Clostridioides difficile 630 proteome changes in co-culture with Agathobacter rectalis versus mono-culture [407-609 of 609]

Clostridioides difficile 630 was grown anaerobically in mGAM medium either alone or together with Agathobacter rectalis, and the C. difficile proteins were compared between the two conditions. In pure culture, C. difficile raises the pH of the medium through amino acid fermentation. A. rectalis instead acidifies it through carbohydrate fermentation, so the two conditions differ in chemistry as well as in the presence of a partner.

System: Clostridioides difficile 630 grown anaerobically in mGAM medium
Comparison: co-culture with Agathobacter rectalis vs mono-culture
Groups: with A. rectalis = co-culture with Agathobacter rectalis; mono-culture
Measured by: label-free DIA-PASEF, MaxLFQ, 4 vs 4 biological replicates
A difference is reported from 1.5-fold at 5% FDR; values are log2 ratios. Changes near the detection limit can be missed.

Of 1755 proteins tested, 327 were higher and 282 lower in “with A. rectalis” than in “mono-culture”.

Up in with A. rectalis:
CD630_13400 Galactose-1-phosphate uridylyltransferase: +0.8
thyX Flavin-dependent thymidylate synthase: +0.8
CD630_02950 Ferredoxin: +0.8
gmk Guanylate kinase: +0.8
cobC Cobalamin biosynthesis phosphoglycerate mutase CobC: +0.8
CD630_36080 ABC-type transport system, ATP-binding protein: +0.8
CD630_21630 Alanine--tRNA ligase: +0.8
norV Anaerobic nitric oxide reductase flavorubredoxin (FlRd) (FlavoRb): +0.8
CD630_24740 DNA polymerase III subunit delta: +0.8
CD630_09930 Acyl-coenzyme A thioesterase THEM4: +0.8
CD630_30060 Alcohol dehydrogenase: +0.8
CD630_28410 Amidohydrolase: +0.8
rng Ribonuclease G (RNase G) (Cytoplasmic axial filament protein): +0.8
CD630_08280 Oxidative stress glutamate synthase: +0.8
CD630_02260 Lytic transglycosylase: +0.8
sdaB L-serine dehydratase: +0.8
CD630_24560 ABC-type transport system, sugar-family ATP-binding protein: +0.8
CD630_16170 Transcriptional regulator, GntR family: +0.8
pyrE Orotate phosphoribosyltransferase: +0.8
CD630_11250 Nitroreductase-family protein: +0.8
rplF Large ribosomal subunit protein uL6: +0.8
CD630_01730 Lipoprotein: +0.8
mnmG tRNA uridine 5-carboxymethylaminomethyl modification enzyme MnmG: +0.8
CD630_05660 Putative tRNA (cytidine(34)-2'-O)-methyltransferase: +0.8
CD630_22420 Zinc ribbon domain-containing protein: +0.8
dxr 1-deoxy-D-xylulose 5-phosphate reductoisomerase: +0.8
CD630_23240 Sugar-phosphate dehydrogenase: +0.8
exoA Exodeoxyribonuclease: +0.8
xseB Exodeoxyribonuclease 7 small subunit: +0.8
clpB Chaperone protein ClpB: +0.8
CD630_01950 NCAIR-mutase (PurE)-related protein: +0.8
acpS Holo-[acyl-carrier-protein] synthase: +0.8
CD630_21070 Xanthine/uracil/thiamine/ascorbate permease family protein: +0.8
panB 3-methyl-2-oxobutanoate hydroxymethyltransferase: +0.7
ruvA Holliday junction branch migration complex subunit RuvA: +0.7
ptsH PTS system, HPr protein: +0.7
CD630_36420 Selenocysteine synthase: +0.7
CD630_27290 Regulator of the sigma(E) factor: +0.7
iscR Transcriptional regulator, Rrf2 family (Transcriptional regulator of cysteine biosynthesis): +0.7
CD630_13110 Rna-binding protein: +0.7
CD630_13830 Transcriptional regulator, GntR family: +0.7
folE GTP cyclohydrolase 1: +0.7
CD630_24590 Glucokinase, ROK family: +0.7
CD630_32870 Oxidoreductase, FAD dependent: +0.7
rex Redox-sensing transcriptional repressor Rex: +0.7
CD630_27760 Glycosyl transferase, family 2: +0.7
CD630_24520 CRISPR-associated protein: +0.7
dapA1 Dihydrodipicolinate synthase 1: +0.7
pycA Pyruvate carboxylase: +0.7
mgsA Methylglyoxal synthase: +0.7
aroD 3-dehydroquinate dehydratase: +0.7
hisZ ATP phosphoribosyltransferase regulatory subunit: +0.7
hslO 33 kDa chaperonin: +0.7
rluB Pseudouridine synthase: +0.7
CD630_20220 Plasmid replication protein RepL domain-containing protein: +0.7
add Adenosine deaminase: +0.7
CD630_34490 Phosphosugar isomerase putative tagatose-6-phosphate ketose/aldose isomerase AgaS: +0.7
cysS Cysteine--tRNA ligase: +0.7
CD630_06370 Acetyltransferase: +0.7
luxS S-ribosylhomocysteine lyase: +0.7
sucD Succinate-semialdehyde dehydrogenase (NAD(P)+): +0.7
CD630_36210 Pentapeptide repeat protein: +0.7
CD630_22590 Cupin domain protein: +0.7
CD630_14960 DUF1002 domain-containing protein: +0.7
dapB2 4-hydroxy-tetrahydrodipicolinate reductase: +0.7
glpK2 Glycerol kinase: +0.7
CD630_36460 Transcriptional regulator, GntR family: +0.7
tetM Tetracycline resistance protein Tn5397: +0.7
CD630_20700 Molybdopterin-guanine dinucleotide biosynthesis protein: +0.7
CD630_36320 Isochorismatase (2,3 dihydro-2,3 dihydroxybenzoate synthase): +0.7
CD630_22270 Radical SAM superfamily lipoprotein: +0.7
pupG Purine nucleoside phosphorylase: +0.7
purA Adenylosuccinate synthetase: +0.7
CD630_21620 GCN5-related N-acetyltransferase-like protein: +0.7
CD630_34780 Selenium-dependent molybdenum hydroxylase system protein, YqeB family: +0.7
hisS Histidine--tRNA ligase: +0.7
CD630_25270 Transcriptional regulator, TetR family: +0.7
cbiB Cobalamin biosynthesis protein CobD: +0.7
dut Deoxyuridine 5'-triphosphate nucleotidohydrolase: +0.7
CD630_23050 Pilin protein: +0.7
ribC Riboflavin biosynthesis protein: +0.7
CD630_11300 Lytic transglycosylase-like protein: +0.7
tig Trigger factor: +0.7
trxA1 Thioredoxin: +0.7
CD630_21650 Transcriptional regulator, HTH-type: +0.7
CD630_11850 Diguanylate kinase signaling protein: +0.7
CD630_10480 Phosphoesterase: +0.7
CD630_18140 Phosphoglycerate mutase: +0.7
pheS Phenylalanine--tRNA ligase alpha subunit: +0.7
CD630_05160 Transcription antiterminator: +0.7
rplI Large ribosomal subunit protein bL9: +0.7
CD630_02870 PTS system, mannose/fructose/sorbose IIB component: +0.6
CD630_28420 Nitrilase (Carbon-nitrogen hydrolase): +0.6
fruK Tagatose-6-phosphate kinase: +0.6
CD630_31820 D-aminoacylase: +0.6
pepT Peptidase T: +0.6
bglA3 6-phospho-beta-glucosidase, bglA3: +0.6
CD630_27780 Glycosyl transferase: +0.6
mutS DNA mismatch repair protein MutS: +0.6
cwp11 Cell wall binding protein cwp11: +0.6
folD Bifunctional protein FolD: +0.6
groEL Chaperonin GroEL: +0.6
galE UDP-glucose 4-epimerase: +0.6
proC1 Pyrroline-5-carboxylate reductase: +0.6
CD630_17730 YopA central domain-containing protein: +0.6
CD630_07560 Nitroreductase: +0.6
CD630_08090 DUF4116 domain-containing protein: +0.6
frr Ribosome-recycling factor: +0.6
glyS Glycine--tRNA ligase beta subunit: +0.6
CD630_28140 Transcriptional regulator, GntR family: +0.6
CD630_18410 Two-component sensor histidine kinase: +0.6
cbiQ Energy-coupling factor transporter transmembrane protein EcfT: +0.6
CD630_26850 Sporulation stage II, protein E: +0.6
fbpA Rqc2 homolog RqcH: +0.6
CD630_04220 Conjugative transposon protein Tn1549-like, CTn2-Orf17: +0.6
rpsG Small ribosomal subunit protein uS7: +0.6
CD630_17970 Coenzyme A disulfide reductase (CoA-disulfide reductase) (CoADR): +0.6
uxaA D-galactate dehydratase/Altronate hydrolase: +0.6
CD630_05440 Ornithine cyclodeaminase: +0.6
CD630_25520 Phosphosugar isomerase: +0.6
CD630_34500 Oxidoreductase with NAD(P)-binding Rossmann-fold domain: +0.6
accC Biotin carboxylase: +0.6
pdp Pyrimidine-nucleoside phosphorylase: +0.6
CD630_01720 Fwde family protein: +0.6
CD630_35930 Metal-binding protein: +0.6
CD630_21900 Cyclomaltodextrinase (Maltogenic alpha-amylase) (Cyclomaltodextrin dextrin-hydrolase (Decyclizing)): +0.6
eno Enolase: +0.6
rpsR Small ribosomal subunit protein bS18: +0.6
fumA Fumarate hydratase class I, subunit A: +0.6
coaD Phosphopantetheine adenylyltransferase: +0.6

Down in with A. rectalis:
srlB PTS system, sorbitol-specific IIA component (Glucitol): -0.7
folP Dihydropteroate synthase: -0.7
nrdR Transcriptional repressor NrdR: -0.7
CD630_16410 TRSP domain C terminus to PRTase_2: -0.7
CD630_12990 Transcriptional regulator, MarR family: -0.7
metF Methylenetetrahydrofolate reductase: -0.7
CD630_07450 OmpA/MotB proton channel: -0.7
tagK Tagatose-6-phosphate kinase: -0.7
CD630_13970 TsaA-like domain-containing protein: -0.7
CD630_32500 DUF4364 family protein: -0.7
CD630_07210 Methylene-tetrahydrofolate reductase C-terminal-like domain-containing protein: -0.7
queA S-adenosylmethionine:tRNA ribosyltransferase-isomerase: -0.7
pflE Pyruvate formate-lyase (Activating enzyme): -0.7
CD630_09940 Serine-pyruvate aminotransferase: -0.7
CD630_27270 Membrane protein: -0.7
CD630_01750 Oxidoreductase, Fe-S subunit: -0.7
CD630_27770 Membrane protein: -0.7
mcsA Activator of protein kinase McsB: -0.7
CD630_13570 Peptidyl-prolyl isomerase: -0.7
CD630_26970 Peptidase, M20D family: -0.7
CD630_28150 L-2-amino-thiazoline-4-carboxylic acid hydrolase: -0.7
fliM Flagellar motor switch protein FliM: -0.7
ogt2 methylated-DNA--[protein]-cysteine S-methyltransferase: -0.7
CD630_05610 Aldo/keto reductase putative ferredoxin: -0.7
appA ABC-type transport system, oligopeptide-family solute-binding protein: -0.7
CD630_17710 Monooxygenase: -0.7
CD630_16020 PTS system, lactose/cellobiose-family IIB component: -0.7
CD630_06920 Metallo-hydrolase/oxidoreductase: -0.7
CD630_34560 5-formyltetrahydrofolate cyclo-ligase: -0.7
pflD Pyruvate formate-lyase: -0.7
prsA peptidylprolyl isomerase: -0.7
CD630_18130 DUF1653 domain-containing protein: -0.7
tmk Thymidylate kinase: -0.6
CD630_09420 Phage protein: -0.6
srlEb PTS system, sorbitol-specific IIB C-terminal component (Glucitol): -0.6
CD630_30540 Stage 0 sporulation protein A homolog: -0.6
CD630_11480 Penicillin-binding protein with a N-terminal TonB-box: -0.6
miaB tRNA-2-methylthio-N(6)-dimethylallyladenosine synthase: -0.6
CD630_21520 Glutamyl-aminopeptidase, M42 family: -0.6
aroK Shikimate kinase: -0.6
CD630_08060 Transcriptional regulator, sigma-54-dependent: -0.6
CD630_26890 Lipoprotein: -0.6
rplW Large ribosomal subunit protein uL23: -0.6
aroF Phospho-2-dehydro-3-deoxyheptonate aldolase: -0.6
ddl D-alanine--D-alanine ligase: -0.6
proP Xaa-Pro dipeptidase: -0.6
CD630_23900 Transcriptional regulator, beta-lactams repressor: -0.6
gtaB UTP--glucose-1-phosphate uridylyltransferase: -0.6
CD630_14760 Signaling protein: -0.6
CD630_14360 Hydrolase: -0.6
CD630_14560 SAM-dependent methyltransferase: -0.6
CD630_31210 Ferredoxin: -0.6
CD630_22610 Peptidase, M24 family: -0.6
CD630_26750 Transcriptional regulator, LysR family: -0.6
eam Glutamate 2,3-aminomutase: -0.6
nusA Transcription termination/antitermination protein NusA: -0.6
CD630_33870 Conjugative transposon protein Tn916-like, CTn7-Orf24: -0.6
scpB Segregation and condensation protein B: -0.6
rpsE Small ribosomal subunit protein uS5: -0.6
CD630_08680 Dna binding domain, excisionase family: -0.6
CD630_21530 Iron-only hydrogenase system regulator: -0.6
cspB Cold shock protein CspB: -0.6
CD630_00070 Spore protein: -0.6
cheA Chemotaxis protein CheA: -0.6
CD630_29780 CRISPR-associated Cas3 family helicase: -0.6
CD630_17680 Membrane protein: -0.6
CD630_21540 ATP/GTP-binding protein: -0.6
CD630_31563 DUF3791 domain-containing protein: -0.6
CD630_36730 Stage 0 sporulation protein,DNA-binding protein Spo0J-like: -0.6
CD630_34810 Protein-tyrosine phosphatase reductase: -0.6
CD630_18650 DNA recombination protein Tn1549-like,CTn5-Orf24: -0.6
CD630_07310 Radical SAM superfamily protein: -0.6
CD630_13020 MazG-like pyrophosphohydrolase: -0.6